## Polar metabolites in wild-type Bacillus subtilis cells grown in LB (positive-mode HILIC)

Wild-type Bacillus subtilis (strain CU1065) was grown in LB broth at 37 °C to mid-exponential phase. The cells were pelleted, quenched in cold organic solvent and bead-lysed. Polar metabolites were measured by HILIC chromatography with positive-ion mass spectrometry. These untreated cells are the reference for a manganese-toxicity study.

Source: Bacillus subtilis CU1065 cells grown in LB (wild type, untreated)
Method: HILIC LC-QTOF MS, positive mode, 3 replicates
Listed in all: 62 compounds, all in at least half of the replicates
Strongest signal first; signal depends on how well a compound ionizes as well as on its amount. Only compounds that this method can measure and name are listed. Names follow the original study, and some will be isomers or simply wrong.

Leucine
Phenylalanine
Lysine
Valine
Methionine
Proline
Histidine
Hypoxanthine
Arginine
Urea
Ornithine
Tyrosine
Guanine
Aspartic acid
Tryptophan
GABA
Homoserine
Threonine
Nicotinic acid
Imidazole acetaldehyde
O-Acetylhomoserine
Pyrrole-2-carboxylic acid
2,6-Diaminopimelic acid
NAD+
Citrulline
Adenine
N-Succinyl-2,6-diaminopimelic acid
N-Formylkynurenine
N6-Acetyllysine
Acetylornithine
Erythrose 4-phosphate
N-Acetylglucosamine phosphate
Galactosylglycerol
Propanoyl phosphate
Methionine sulfoxide
N-Formylmethionine
Serine
N-Acetylglucosamine
Glyoxylic acid
Guanosine
Saccharopine
4'-Phosphopantothenic acid
Methylhistidine
D-glycero-D-manno-heptose 7-phosphate
Anthranilic acid
Mannosylglycerate
Glucosamine 6-phosphate
S-Adenosylmethionine
ATP
Ribose 5-phosphate
cAMP
5'-Methylthioadenosine
Fucose 1-phosphate
dGTP
Methylglyoxal
Fumaric acid
Glutathione disulfide
N-Acetylglutamate 5-semialdehyde
Galactono-1,4-lactone
Dimethylmalic acid
Glyceraldehyde 3-phosphate or Dihydroxyacetone phosphate
Glutathione

Free amino acids lead the list, with leucine well ahead and then phenylalanine, lysine and valine. The cells came from LB, a peptide-rich medium, so part of this pool may reflect amino acids taken up from the broth.